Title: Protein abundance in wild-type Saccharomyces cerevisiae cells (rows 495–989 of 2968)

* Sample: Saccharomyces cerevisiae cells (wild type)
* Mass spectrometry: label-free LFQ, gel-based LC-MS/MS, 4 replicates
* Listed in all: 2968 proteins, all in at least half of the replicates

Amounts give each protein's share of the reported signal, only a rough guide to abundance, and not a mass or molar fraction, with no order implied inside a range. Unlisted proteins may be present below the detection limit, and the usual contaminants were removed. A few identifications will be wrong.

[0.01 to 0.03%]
Adenine deaminase (AAH1) [P53909]; Alanine/arginine aminopeptidase (AAP1) [P37898]; tRNA(Thr) (cytosine(32)-N(3))-methyltransferase (ABP140) [Q08641]; Acetyl-CoA hydrolase (ACH1) [P32316]; Homocitrate dehydratase, mitochondrial (ACO2) [P39533]; Phosphoribosylglycinamide formyltransferase (ADE8) [P04161]; Hsp90 co-chaperone AHA1 (AHA1) [Q12449]; Probable oxidoreductase AIM17 (AIM17) [P23180]; Altered inheritance rate of mitochondria protein 29 (AIM29) [P36154].
Probable electron transfer flavoprotein subunit alpha, mitochondrial (AIM45) [Q12480]; Altered inheritance of mitochondria protein 9, mitochondrial (AIM9) [P40053]; Actin-interacting protein 1 (AIP1) [P46680]; D-arabinono-1,4-lactone oxidase (ALO1) [P54783]; Alanine aminotransferase, mitochondrial (ALT1) [P52893]; AMP deaminase (AMD1) [P15274]; N-terminal acetyltransferase A complex catalytic subunit ARD1 (ARD1) [P07347]; ADP-ribosylation factor 2 (ARF2) [P19146]; Argininosuccinate synthase (ARG1) [P22768].
Argininosuccinate lyase (ARG4) [P04076]; Arginine biosynthesis bifunctional protein ArgJ, mitochondrial (ARG7) [Q04728]; NADPH-dependent aldehyde reductase ARI1 (ARI1) [P53111]; Chorismate mutase (ARO7) [P32178]; Aromatic amino acid aminotransferase 2 (ARO9) [P38840]; L-asparaginase 1 (ASP1) [P38986]; ATP synthase subunit gamma, mitochondrial (ATP3) [P38077]; ATP synthase subunit 4, mitochondrial (ATP4) [P05626]; ATP synthase subunit 5, mitochondrial (ATP5) [P09457].
Myosin tail region-interacting protein MTI1 (BBC1) [P47068]; cAMP-dependent protein kinase regulatory subunit (BCY1) [P07278]; (R,R)-butanediol dehydrogenase (BDH1) [P39714]; Probable kynurenine--oxoglutarate transaminase BNA3 (BNA3) [P47039]; Nicotinate-nucleotide pyrophosphorylase [carboxylating] (BNA6) [P43619]; Ribosome biogenesis protein BRX1 (BRX1) [Q08235]; Protein CAJ1 (CAJ1) [P39101]; F-actin-capping protein subunit alpha (CAP1) [P28495]; NADH-cytochrome b5 reductase 1 (CBR1) [P38626].
Cytochrome c peroxidase, mitochondrial (CCP1) [P00431]; Superoxide dismutase 1 copper chaperone (CCS1) [P40202]; Cell division control protein 12 (CDC12) [P32468]; Thymidylate synthase (CDC21) [P06785]; Cell division control protein 3 (CDC3) [P32457]; General negative regulator of transcription subunit 1 (CDC39) [P25655]; Cell division control protein 53 (CDC53) [Q12018]; Catabolic L-serine/threonine dehydratase (CHA1) [P25379]; Proteasome-interacting protein CIC1 (CIC1) [P38779].
Probable electron transfer flavoprotein subunit beta (CIR1) [P42940]; Casein kinase II subunit alpha' (CKA2) [P19454]; Cytochrome b-c1 complex subunit 1, mitochondrial (COR1) [P07256]; Peptidyl-prolyl cis-trans isomerase D (CPR5) [P35176]; Carboxypeptidase S (CPS1) [P27614]; Importin alpha re-exporter (CSE1) [P33307]; Phosphatidylinositol transfer protein CSR1 (CSR1) [Q06705]; ATP-dependent RNA helicase DBP5 (DBP5) [P20449]; ATP-dependent RNA helicase DBP9 (DBP9) [Q06218].
m7GpppX diphosphatase (DCS1) [Q06151]; RNA polymerase II degradation factor 1 (DEF1) [P35732]; Dimethyladenosine transferase (DIM1) [P41819]; Exosome complex exonuclease DIS3 (DIS3) [Q08162]; D-2-hydroxyglutarate--pyruvate transhydrogenase DLD2 (DLD2) [P46681]; Dynamin-related protein DNM1 (DNM1) [P54861]; Protein DOA1 (DOA1) [P36037]; Ubiquitin domain-containing protein DSK2 (DSK2) [P48510]; Urea amidolyase (DUR1,2) [P32528].
Deoxyuridine 5'-triphosphate nucleotidohydrolase (DUT1) [P33317]; Proteasome component ECM29 (ECM29) [P38737]; Cell wall protein ECM33 (ECM33) [P38248]; EH domain-containing and endocytosis protein 1 (EDE1) [P34216]; Medium-chain fatty acid ethyl ester synthase/esterase 2 (EHT1) [P38295]; Eisosome protein 1 (EIS1) [Q05050]; Elongator complex protein 2 (ELP2) [P42935]; Ribosomal RNA small subunit methyltransferase NEP1 (EMG1) [Q06287]; Putative glucokinase-2 (EMI2) [Q04409].
Protein EMP47 (EMP47) [P43555]; Essential nuclear protein 1 (ENP1) [P38333]; Squalene epoxidase ERG1 (ERG1) [P32476]; Sterol-4-alpha-carboxylate 3-dehydrogenase ERG26, decarboxylating (ERG26) [P53199]; 3-keto-steroid reductase ERG27 (ERG27) [Q12452]; C-22 sterol desaturase ERG5 (ERG5) [P54781]; Phosphomevalonate kinase (ERG8) [P24521]; Protein ERP1 (ERP1) [Q05359]; ER-derived vesicles protein ERV46 (ERV46) [P39727].
Enoyl-[acyl-carrier-protein] reductase, mitochondrial (ETR1) [P38071]; Enhancer of translation termination 1 (ETT1) [Q08421]; Cytosine deaminase (FCY1) [Q12178]; Oxaloacetate tautomerase FMP41, mitochondrial (FMP41) [P53889]; Protein FMP52, mitochondrial (FMP52) [P40008]; GTP cyclohydrolase 1 (FOL2) [P51601]; FK506-binding protein 4 (FPR4) [Q06205]; H/ACA ribonucleoprotein complex subunit GAR1 (GAR1) [P28007]; Translation initiation factor eIF2B subunit delta (GCD2) [P12754].
ADP-ribosylation factor GTPase-activating protein GCS1 (GCS1) [P35197]; Glycine cleavage system H protein, mitochondrial (GCV3) [P39726]; Glycerol 2-dehydrogenase (NADP(+)) (GCY1) [P14065]; Golgi to ER traffic protein 4 (GET4) [Q12125]; ADP-ribosylation factor-binding protein GGA2 (GGA2) [P38817]; Glyoxalase I (GLO1) [P50107]; Hydroxyacylglutathione hydrolase, cytoplasmic isozyme (GLO2) [Q05584]; ADP-ribosylation factor GTPase-activating protein GLO3 (GLO3) [P38682]; Glycerol-3-phosphate dehydrogenase [NAD(+)] 2, mitochondrial (GPD2) [P41911].
Glycogen phosphorylase (GPH1) [P06738]; NADPH-dependent methylglyoxal reductase GRE2 (GRE2) [Q12068]; Glutaredoxin-1 (GRX1) [P25373]; Glutaredoxin-2 (GRX2) [P17695]; Glucose-signaling factor 2 (GSF2) [Q04697]; Glutamate--cysteine ligase (GSH1) [P32477]; Glutathione synthetase GSH2 (GSH2) [Q08220]; Glycogen [starch] synthase isoform 2 (GSY2) [P27472]; ATP-dependent RNA helicase HAS1 (HAS1) [Q03532].
Hsp90 co-chaperone HCH1 (HCH1) [P53834]; Eukaryotic translation initiation factor 3 subunit J (HCR1) [Q05775]; Heterogeneous nuclear rnp K-like protein 2 (HEK2) [P38199]; 5-aminolevulinate synthase, mitochondrial (HEM1) [P09950]; Oxygen-dependent coproporphyrinogen-III oxidase (HEM13) [P11353]; Ferrochelatase, mitochondrial (HEM15) [P16622]; Delta-aminolevulinic acid dehydratase (HEM2) [P05373]; Porphobilinogen deaminase (HEM3) [P28789]; Protein HGH1 (HGH1) [P48362].
Histone H1 (HHO1) [P53551]; Histone H3 (HHT1) [P61830]; Protein HMF1 (HMF1) [P40037]; High mobility group protein 1 (HMO1) [Q03973]; Protein arginine N-methyltransferase 1 (HMT1) [P38074]; Aspartokinase (HOM3) [P10869]; Hypoxanthine-guanine phosphoribosyltransferase (HPT1) [Q04178]; Nuclear polyadenylated RNA-binding protein 4 (HRP1) [Q99383]; Heat shock protein 42 (HSP42) [Q12329].
Heat shock protein 78, mitochondrial (HSP78) [P33416]; High-affinity glucose transporter HXT2 (HXT2) [P23585]; Elongator complex protein 1 (IKI3) [Q06706]; Threonine dehydratase, mitochondrial (ILV1) [P00927]; Acetolactate synthase small subunit, mitochondrial (ILV6) [P25605]; Inosine-5'-monophosphate dehydrogenase 2 (IMD2/IMD1) [P38697]; Polyphosphatidylinositol phosphatase INP53 (INP53) [Q12271]; ISWI chromatin-remodeling complex ATPase ISW1 (ISW1) [P38144]; Importin subunit beta-1 (KAP95) [Q06142].
Dihydrolipoyllysine-residue succinyltransferase component of 2-oxoglutarate dehydrogenase complex, mitochondrial (KGD2) [P19262]; Glycolipid 2-alpha-mannosyltransferase (KRE2) [P27809]; RNA cytidine acetyltransferase (KRE33) [P53914]; KRR1 small subunit processome component (KRR1) [P25586]; Alpha-1,2 mannosyltransferase KTR1 (KTR1) [P27810]; Leucine aminopeptidase 2 (LAP2) [Q10740]; Heat shock protein 70 homolog LHS1 (LHS1) [P36016]; Succinate--CoA ligase [ADP-forming] subunit alpha, mitochondrial (LSC1) [P53598]; Succinate--CoA ligase [ADP-forming] subunit beta, mitochondrial (LSC2) [P53312].
Large subunit GTPase 1 (LSG1) [P53145]; Saccharopine dehydrogenase [NAD(+), L-lysine-forming] (LYS1) [P38998]; Homoisocitrate dehydrogenase, mitochondrial (LYS12) [P40495]; Homoaconitase, mitochondrial (LYS4) [P49367]; Ribosome biogenesis protein MAK21 (MAK21) [Q12176]; Methionine aminopeptidase 2 (MAP2) [P38174]; Protein kinase MCK1 (MCK1) [P21965]; DNA replication licensing factor MCM4 (MCM4) [P30665]; Malate dehydrogenase, peroxisomal (MDH3) [P32419].
GTPase-activating protein GYP2 (MDR1) [P53258]; Ubiquitin-like protein MDY2 (MDY2) [Q12285]; 3'(2'),5'-bisphosphate nucleotidase (MET22) [P32179]; Sulfite reductase [NADPH] subunit beta (MET5) [P47169]; Folylpolyglutamate synthase (MET7) [Q08645]; S-methyl-5'-thioadenosine phosphorylase (MEU1) [Q07938]; mRNA export factor MEX67 (MEX67) [Q99257]; GrpE protein homolog, mitochondrial (MGE1) [P38523]; Myosin light chain 1 (MLC1) [P53141].
Protein MLP1 (MLP1) [Q02455]; Alpha-1,3-mannosyltransferase MNN1 (MNN1) [P39106]; Alpha-1,2-mannosyltransferase MNN2 (MNN2) [P38069]; Alpha-1,2-mannosyltransferase MNN5 (MNN5) [P46982]; Methylthioribose-1-phosphate isomerase (MRI1) [Q06489]; Uncharacterized protein MRP8 (MRP8) [P35719]; Ribosome assembly factor MRT4 (MRT4) [P33201]; Meiotic sister chromatid recombination protein 1 (MSC1) [Q03104]; Putative aldehyde dehydrogenase-like protein YHR039C (MSC7) [P38694].
DNA mismatch repair protein MSH2 (MSH2) [P25847]; ATP-dependent RNA helicase MSS116, mitochondrial (MSS116) [P15424]; Maintenance of telomere capping protein 1 (MTC1) [P47018]; ATP-dependent RNA helicase DOB1 (MTR4) [P47047]; Peptide methionine sulfoxide reductase (MXR1) [P40029]; Myosin-2 (MYO2) [P19524]; Myosin-5 (MYO5) [Q04439]; Nuclear polyadenylated RNA-binding protein 3 (NAB3) [P38996]; NET1-associated nuclear protein 1 (NAN1) [Q02931].
Nucleosome assembly protein (NAP1) [P25293]; Probable 26S proteasome regulatory subunit p28 (NAS6) [P50086]; NADPH--cytochrome P450 reductase (NCP1) [P16603]; External NADH-ubiquinone oxidoreductase 1, mitochondrial (NDE1) [P40215]; NGG1-interacting factor 3 (NIF3) [P53081]; Omega-amidase NIT3 (NIT3) [P49954]; Glycylpeptide N-tetradecanoyltransferase (NMT1) [P14743]; Nucleolar complex protein 2 (NOC2) [P39744]; Nucleolar GTP-binding protein 2 (NOG2) [P53742].
Nucleolar protein 13 (NOP13) [P53883]; 25S rRNA (cytosine(2870)-C(5))-methyltransferase (NOP2) [P40991]; Serine/arginine (SR)-type shuttling mRNA binding protein NPL3 (NPL3) [Q01560]; Nuclear GTP-binding protein NUG1 (NUG1) [P40010]; Nuclear migration protein NUM1 (NUM1) [Q00402]; Nucleoporin NUP133 (NUP133) [P36161]; Nucleoporin NUP159 (NUP159) [P40477]; Mediator of RNA polymerase II transcription subunit 5 (NUT1) [P53114]; Acyl-CoA desaturase 1 (OLE1) [P21147].
Oxysterol-binding protein homolog 7 (OSH7) [P38755]; 5-oxoprolinase (OXP1) [P28273]; 2-dehydropantoate 2-reductase (PAN5) [P38787]; Pantoate--beta-alanine ligase (PAN6) [P40459]; Deadenylation-dependent mRNA-decapping factor PAT1 (PAT1) [P25644]; Phosphoacetylglucosamine mutase (PCM1) [P38628]; Oxalate--CoA ligase (PCS60) [P38137]; Phosphatidylinositol transfer protein PDR16 (PDR16) [P53860]; Pyruvate dehydrogenase complex protein X component, mitochondrial (PDX1) [P16451].
Vacuolar protein sorting/targeting protein VPS10 (PEP1) [P32319]; Acid phosphatase PHO12 (PHO12/PHO11) [P38693]; 4-nitrophenylphosphatase (PHO13) [P19881]; Constitutive acid phosphatase (PHO3) [P24031]; Phosphate system positive regulatory protein PHO81 (PHO81) [P17442]; Inorganic phosphate transporter PHO84 (PHO84) [P25297]; Lon protease homolog, mitochondrial (PIM1) [P36775]; Calcium-transporting ATPase 1 (PMR1) [P13586]; Dolichyl-phosphate-mannose--protein mannosyltransferase 2 (PMT2) [P31382].
Probable phosphoglycerate mutase PMU1 (PMU1) [P36069]; Pre-rRNA-processing protein PNO1 (PNO1) [Q99216]; FACT complex subunit POB3 (POB3) [Q04636]; rDNA transcriptional regulator POL5 (POL5) [P39985]; Serine/threonine-protein phosphatase T (PPT1) [P53043]; Polyphosphatase (PPX1) [P38698]; Cerevisin (PRB1) [P09232]; Carboxypeptidase Y (PRC1) [P00729]; Proteasome subunit beta type-4 (PRE1) [P22141].
Probable proteasome subunit alpha type-7 (PRE10) [P21242]; Proteasome subunit beta type-5 (PRE2) [P30656]; Proteasome subunit beta type-1 (PRE3) [P38624]; Proteasome subunit alpha type-4 (PRE6) [P40303]; Proteasome subunit beta type-6 (PRE7) [P23724]; Proteasome subunit alpha type-2 (PRE8) [P23639]; Proteasome subunit alpha type-3 (PRE9) [P23638]; Phosphoribomutase (PRM15) [Q03262]; Pre-mRNA-splicing factor ATP-dependent RNA helicase PRP43 (PRP43) [P53131].
Ribose-phosphate pyrophosphokinase 1 (PRS1) [P32895]; Ribose-phosphate pyrophosphokinase 4 (PRS4) [P38063]; Ribose-phosphate pyrophosphokinase 5 (PRS5) [Q12265]; Peroxiredoxin PRX1, mitochondrial (PRX1) [P34227]; Importin subunit beta-3 (PSE1) [P32337]; PMA1 stabilization in the Golgi protein 1 (PSG1) [P36081]; Protoplast secreted protein 2 (PST2) [Q12335]; Serine/threonine-protein phosphatase 4 regulatory subunit 3 (PSY2) [P40164]; Nuclear and cytoplasmic polyadenylated RNA-binding protein PUB1 (PUB1) [P32588].
Pumilio homology domain family member 6 (PUF6) [Q04373]; Proteasome subunit beta type-2 (PUP1) [P25043]; Proteasome subunit alpha type-5 (PUP2) [P32379]; tRNA pseudouridine synthase 1 (PUS1) [Q12211]; tRNA pseudouridine synthase 4 (PUS4) [P48567]; Multisubstrate pseudouridine synthase 7 (PUS7) [Q08647]; Delta-1-pyrroline-5-carboxylate dehydrogenase, mitochondrial (PUT2) [P07275]; Periodic tryptophan protein 1 (PWP1) [P21304]; Pyruvate carboxylase 1 (PYC1) [P11154].
Glutamine-dependent NAD(+) synthetase (QNS1) [P38795]; Ras-like protein 2 (RAS2) [P01120]; Ribosome-interacting GTPase 1 (RBG1) [P39729]; Ribosome-interacting GTPase 2 (RBG2) [P53295]; Regulation of enolase protein 1 (REE1) [P40893]; Coatomer subunit delta (RET2) [P43621]; Replication factor A protein 1 (RFA1) [P22336]; GTP-binding protein RHO1 (RHO1) [P06780]; 3,4-dihydroxy-2-butanone 4-phosphate synthase (RIB3) [Q99258].
Ribose-5-phosphate isomerase (RKI1) [Q12189]; DNA-directed RNA polymerase I subunit RPA43 (RPA43) [P46669]; DNA-directed RNA polymerase I subunit RPA49 (RPA49) [Q01080]; DNA-directed RNA polymerases I, II, and III subunit RPABC5 (RPB10) [P22139]; DNA-directed RNA polymerase II subunit RPB11 (RPB11) [P38902]; DNA-directed RNA polymerases I, II, and III subunit RPABC1 (RPB5) [P20434]; DNA-directed RNA polymerases I, II, and III subunit RPABC4 (RPC10) [P40422]; Ribulose-phosphate 3-epimerase (RPE1) [P46969]; Ribosome biogenesis protein RPF2 (RPF2) [P36160].
Large ribosomal subunit protein eL14A (RPL14A) [P36105]; Large ribosomal subunit protein eL36A (RPL36A) [P05745]; Large ribosomal subunit protein eL37B (RPL37B) [P51402]; Large ribosomal subunit protein uL6A (RPL9A) [P05738]; 26S proteasome regulatory subunit RPN12 (RPN12) [P32496]; 26S proteasome regulatory subunit RPN3 (RPN3) [P40016]; 26S proteasome regulatory subunit RPN8 (RPN8) [Q08723]; 26S proteasome regulatory subunit RPN9 (RPN9) [Q04062]; DNA-directed RNA polymerase III subunit RPC1 (RPO31) [P04051].
Large ribosomal subunit protein P1B (RPP1B) [P10622]; Small ribosomal subunit protein eS26A (RPS26A) [P39938]; 26S proteasome regulatory subunit 7 homolog (RPT1) [P33299]; Ribosome quality control complex subunit 2 (RQC2) [Q12532]; Ribosomal RNA-processing protein 12 (RRP12) [Q12754]; Chromatin structure-remodeling complex protein RSC8 (RSC8) [P43609]; RNA polymerase-associated protein RTF1 (RTF1) [P53064]; RuvB-like protein 1 (RVB1) [Q03940]; RuvB-like protein 2 (RVB2) [Q12464].
Reduced viability upon starvation protein 161 (RVS161) [P25343]; Reduced viability upon starvation protein 167 (RVS167) [P39743]; Phosphatidylinositol-3-phosphatase SAC1 (SAC1) [P32368]; Co-chaperone protein SBA1 (SBA1) [P28707]; Proteasome subunit alpha type-1 (SCL1) [P21243]; Vesicle-associated membrane protein-associated protein SCS2 (SCS2) [P40075]; Protein phosphatase 1 regulatory subunit SDS22 (SDS22) [P36047]; Protein transport protein SEC13 (SEC13) [Q04491]; Alpha-soluble NSF attachment protein (SEC17) [P32602].
Coatomer subunit epsilon (SEC28) [P40509]; Ras-related protein SEC4 (SEC4) [P07560]; Protein transport protein SEC61 (SEC61) [P32915]; Protein translocation protein SEC63 (SEC63) [P14906]; ADP-ribosylation factor guanine nucleotide-exchange factor SEC7 (SEC7) [P11075]; Phosphoserine phosphatase (SER2) [P42941]; Protein SEY1 (SEY1) [Q99287]; SED5-binding protein 3 (SFB3) [P38810]; Phosphatidylinositol transfer protein SFH5 (SFH5) [P47008].
Outer spore wall assembly protein SHE10 (SHE10) [P53075]; UBX domain-containing protein 1 (SHP1) [P34223]; Transcriptional regulatory protein SIN3 (SIN3) [P22579]; Antiviral helicase SKI2 (SKI2) [P35207]; Superkiller protein 3 (SKI3) [P17883]; Antiviral protein SKI8 (SKI8) [Q02793]; Actin cytoskeleton-regulatory complex protein SLA1 (SLA1) [P32790]; Protein SLA2 (SLA2) [P33338]; 1-acyl-sn-glycerol-3-phosphate acyltransferase (SLC1) [P33333].
Protein SLY1 (SLY1) [P22213]; Structural maintenance of chromosomes protein 1 (SMC1) [P32908]; 6-phosphogluconolactonase 3 (SOL3) [P38858]; Transcription elongation factor SPT5 (SPT5) [P27692]; Guanine nucleotide exchange factor SRM1 (SRM1) [P21827]; RNA-binding protein SRO9 (SRO9) [P25567]; Importin subunit alpha (SRP1) [Q02821]; Signal recognition particle subunit SRP54 (SRP54) [P20424]; Signal recognition particle subunit SRP68 (SRP68) [P38687].
Signal recognition particle subunit SRP72 (SRP72) [P38688]; Heat shock protein SSA4 (SSA4) [P22202]; Protein SSD1 (SSD1) [P24276]; Heat shock protein homolog SSE2 (SSE2) [P32590]; Sec sixty-one protein homolog (SSH1) [P38353]; Protein SSO1 (SSO1) [P32867]; Protein transport protein SSS1 (SSS1) [P35179]; A-factor-processing enzyme (STE23) [Q06010]; CAAX prenyl protease 1 (STE24) [P47154].
Nuclear protein STH1/NPS1 (STH1) [P32597]; Eukaryotic translation initiation factor eIF-1 (SUI1) [P32911]; Eukaryotic translation initiation factor 2 subunit beta (SUI3) [P09064]; Ceramide-binding protein SVF1 (SVF1) [Q05515]; Dolichyl-diphosphooligosaccharide--protein glycosyltransferase subunit SWP1 (SWP1) [Q02795]; Importin beta SMX1 (SXM1) [Q04175]; Transcription initiation factor TFIID subunit 14 (TAF14) [P35189]; Tricalbin-1 (TCB1) [Q12466]; Protein THO1 (THO1) [P40040].
Homoserine kinase (THR1) [P17423]; Eukaryotic translation initiation factor 1A (TIF11) [P38912]; Eukaryotic translation initiation factor 3 subunit G (TIF35) [Q04067]; Eukaryotic initiation factor 4F subunit p130 (TIF4632) [P39936]; Mitochondrial import inner membrane translocase subunit TIM44 (TIM44) [Q01852]; Mitochondrial import inner membrane translocase subunit TIM50 (TIM50) [Q02776]; Protein TMA108 (TMA108) [P40462]; Translation machinery-associated protein 20 (TMA20) [P89886]; E3 ubiquitin-protein ligase TOM1 (TOM1) [Q03280].
Mitochondrial import receptor subunit TOM40 (TOM40) [P23644]; Protein TOM71 (TOM71) [P38825]; DNA topoisomerase 2 (TOP2) [P06786]; Prolyl 3,4-dihydroxylase TPA1 (TPA1) [P40032]; Protein phosphatase PP2A regulatory subunit A (TPD3) [P31383]; Alpha,alpha-trehalose-phosphate synthase [UDP-forming] 56 kDa subunit (TPS1) [Q00764]; Trehalose synthase complex regulatory subunit TPS3 (TPS3) [P38426]; tRNA (guanine(26)-N(2))-dimethyltransferase, mitochondrial (TRM1) [P15565]; tRNA (guanine(9)-N1)-methyltransferase (TRM10) [Q12400].
tRNA (guanosine(18)-2'-O)-methyltransferase (TRM3) [Q07527]; tRNA (guanine-N(7)-)-methyltransferase non-catalytic subunit TRM82 (TRM82) [Q03774]; Tubulin alpha-3 chain (TUB3) [P09734]; Elongation factor Tu, mitochondrial (TUF1) [P02992]; Thiosulfate sulfurtransferase TUM1 (TUM1) [Q08686]; General transcriptional corepressor TUP1 (TUP1) [P16649]; Ubiquitin-activating enzyme E1-like (UBA2) [P52488]; Ubiquitin-conjugating enzyme E2 1 (UBC1) [P21734]; SUMO-conjugating enzyme UBC9 (UBC9) [P50623].
Polyubiquitin (UBI4) [P0CG63]; Ubiquitin carboxyl-terminal hydrolase 2 (UBP2) [Q01476]; Ubiquitin carboxyl-terminal hydrolase 3 (UBP3) [Q01477]; Ubiquitin carboxyl-terminal hydrolase 6 (UBP6) [P43593]; E4 ubiquitin-protein ligase UFD2 (UFD2) [P54860]; 4-aminobutyrate aminotransferase (UGA1) [P17649]; Uridylate kinase (URA6) [P15700]; CTP synthase 2 (URA8) [P38627]; U3 small nucleolar RNA-associated protein 10 (UTP10) [P42945].
U3 small nucleolar RNA-associated protein 20 (UTP20) [P35194]; U3 small nucleolar RNA-associated protein 22 (UTP22) [P53254]; Vacuolar protein 8 (VAC8) [P39968]; Inositol hexakisphosphate and diphosphoinositol-pentakisphosphate kinase (VIP1) [Q06685]; V-type proton ATPase subunit G (VMA10) [P48836]; V-type proton ATPase subunit a, vacuolar isoform (VPH1) [P32563]; Intermembrane lipid transfer protein VPS13 (VPS13) [Q07878]; Dolichyl-diphosphooligosaccharide--protein glycosyltransferase subunit WBP1 (WBP1) [P33767]; Pyridoxal phosphate homeostasis protein (YBL036C) [P38197].
Uncharacterized glycosyl hydrolase YBR056W (YBR056W) [P38081]; ATP-dependent bile acid permease (YBT1) [P32386]; Metal resistance protein YCF1 (YCF1) [P39109]; MYG1 protein YER156C (YER156C) [P40093]; Uncharacterized peptidase YFR006W (YFR006W) [P43590]; Protein YGP1 (YGP1) [P38616]; Citrate/oxoglutarate carrier protein (YHM2) [Q04013]; Prenylated Rab acceptor 1 (YIP3) [P53633]; LOG family protein YJL055W (YJL055W) [P47044].
S-formylglutathione hydrolase (YJL068C) [P40363]; Probable pseudouridine-5'-phosphatase YKL033W-A (YKL033W-A) [Q86ZR7]; Synaptobrevin homolog YKT6 (YKT6) [P36015]; Putative ATP-dependent RNA helicase YLR419W (YLR419W) [Q06698]; Damage-control phosphatase YMR027W (YMR027W) [Q04371]; Uncharacterized protein YMR178W (YMR178W) [Q03219]; Nucleoside diphosphate kinase (YNK1) [P36010]; Uncharacterized protein YNL134C (YNL134C) [P53912]; Probable dipeptidyl peptidase 3 (YOL057W) [Q08225].
Phosphorelay intermediate protein YPD1 (YPD1) [Q07688]; Protein PBDC1 homolog (YPL225W) [Q08971]; Uncharacterized protein YPR148C (YPR148C) [Q06523]; GTP-binding protein YPT32/YPT11 (YPT32) [P51996]; GTP-binding protein YPT52 (YPT52) [P36018]; Ypt/Rab-type GTPase YPT7 (YPT7) [P32939]; Ribosome biogenesis protein YTM1 (YTM1) [Q12024]; Protein ZEO1 (ZEO1) [Q08245]; Zinc finger chaperone ZPR1 (ZPR1) [P53303].

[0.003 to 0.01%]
Protein AIM2 (AIM2) [P39721]; Aldehyde dehydrogenase [NAD(P)+] 1 (ALD2) [P47771]; Actin-related protein 2/3 complex subunit 5 (ARC15) [P40518]; Protein BCH1 (BCH1) [Q05029]; Phosphatidylethanolamine N-methyltransferase (CHO2) [P05374]; Cruciform DNA-recognizing protein 1 (CRP1) [P38845]; RNA polymerase-associated protein CTR9 (CTR9) [P89105]; Cu(2+) suppressing and bleomycin sensitive protein 1 (CUB1) [Q08977]; Mannosyl-oligosaccharide glucosidase (CWH41) [P53008]; Presequence protease, mitochondrial (CYM1) [P32898]; ATP-dependent RNA helicase DBP10 (DBP10) [Q12389]; Fe-S cluster assembly protein DRE2 (DRE2) [P36152]; Fatty acid elongase 3 (ELO3) [P40319]; Essential for maintenance of the cell wall protein 1 (EMW1) [P42842]; ER-retained PMA1-suppressing protein 1 (EPS1) [P40557]; Mevalonate kinase (ERG12) [P07277]; Delta(7)-sterol 5(6)-desaturase ERG3 (ERG3) [P32353]; Endoplasmic oxidoreductin-1 (ERO1) [Q03103]; Peptidyl-prolyl cis-trans isomerase ESS1 (ESS1) [P22696]; Protein disulfide-isomerase EUG1 (EUG1) [P32474]; Hsp70 nucleotide exchange factor FES1 (FES1) [P38260]; Translation initiation factor eIF2B subunit epsilon (GCD6) [P32501]; Uroporphyrinogen decarboxylase (HEM12) [P32347]; 3-hydroxy-3-methylglutaryl-coenzyme A reductase 1 (HMG1) [P12683].
Isoamyl acetate-hydrolyzing esterase (IAH1) [P41734]; Golgin IMH1 (IMH1) [Q06704]; Benzil reductase ((S)-benzoin forming) IRC24 (IRC24) [P40580]; Pheromone-processing carboxypeptidase KEX1 (KEX1) [P09620]; Serine palmitoyltransferase 2 (LCB2) [P40970]; LSM complex subunit LSM4 (LSM4) [P40070]; Mitochondrial-processing peptidase subunit alpha (MAS2) [P11914]; Metacaspase-1 (MCA1) [Q08601]; Probable alpha-1,6-mannosyltransferase MNN11 (MNN11) [P46985]; Mannan polymerase complexes subunit MNN9 (MNN9) [P39107]; Multiple RNA-binding domain-containing protein 1 (MRD1) [Q06106]; Large ribosomal subunit protein bL17m (MRPL8) [P22353]; Rab proteins geranylgeranyltransferase component A (MRS6) [P32864]; Pro-apoptotic serine protease NMA111 (NMA111) [P53920]; Nucleolar protein 4 (NOP4) [P37838]; GPN-loop GTPase 1 (NPA3) [P47122]; Nuclear localization sequence-binding protein (NSR1) [P27476]; Nucleoporin NUP188 (NUP188) [P52593]; Actin cytoskeleton-regulatory complex protein PAN1 (PAN1) [P32521]; Probable tubulin--tyrosine ligase PBY1 (PBY1) [P38254]; Plasma membrane-associated coenzyme Q6 reductase PGA3 (PGA3) [Q12746]; Low-affinity phosphate transporter PHO91 (PHO91) [P27514]; Glutamate 5-kinase (PRO1) [P32264]; Protein phosphatase 2C homolog 2 (PTC2) [P39966].
5'-3' exoribonuclease 2 (RAT1) [Q02792]; Serine/threonine-protein kinase RCK2 (RCK2) [P38623]; DNA-binding protein REB1 (REB1) [P21538]; Coatomer subunit zeta (RET3) [P53600]; Ubiquitin carboxyl-terminal hydrolase RPN11 (RPN11) [P43588]; Ribosomal RNA-processing protein 1 (RRP1) [P35178]; E3 ubiquitin-protein ligase RSP5 (RSP5) [P39940]; Protein SDA1 (SDA1) [P53313]; COPII coat assembly protein SEC16 (SEC16) [P48415]; Translocation protein SEC66 (SEC66) [P33754]; Seventh homolog of septin 1 (SHS1) [Q07657]; Carbon catabolite-derepressing protein kinase (SNF1) [P06782]; 6-phosphogluconolactonase-like protein 2 (SOL2) [P37262]; 27S pre-rRNA (guanosine(2922)-2'-O)-methyltransferase (SPB1) [P25582]; Ribosome assembly protein SQT1 (SQT1) [P35184]; Signal recognition particle receptor subunit alpha homolog (SRP101) [P32916]; Nuclear cap-binding protein complex subunit 1 (STO1) [P34160]; Suppressor of yeast profilin deletion (SYP1) [P25623]; Tricalbin-2 (TCB2) [P48231]; Translation machinery-associated protein 22 (TMA22) [P47089]; Translation machinery-associated protein 46 (TMA46) [Q12000]; Tropomyosin-1 (TPM1) [P17536]; tRNA (guanine(37)-N(1))-methyltransferase (TRM5) [P38793]; tRNA (guanine-N(7)-)-methyltransferase (TRM8) [Q12009].
Transposon Ty1-PR1 Gag-Pol polyprotein (TY1B-PR1) [P0C2I9]; Intracellular protein transport protein USO1 (USO1) [P25386]; U3 small nucleolar RNA-associated protein 8 (UTP8) [P53276]; Putative magnesium-dependent phosphatase YER134C (YER134C) [P40081]; Uncharacterized GTP-binding protein YGR210C (YGR210C) [P42942]; Uncharacterized trans-sulfuration enzyme YHR112C (YHR112C) [P38716]; Alpha-ketoglutarate dehydrogenase subunit 4, mitochondrial (YMR31) [P19955]; Uncharacterized protein YNL108C (YNL108C) [P53929]; Uncharacterized protein YPR063C (YPR063C) [Q12160].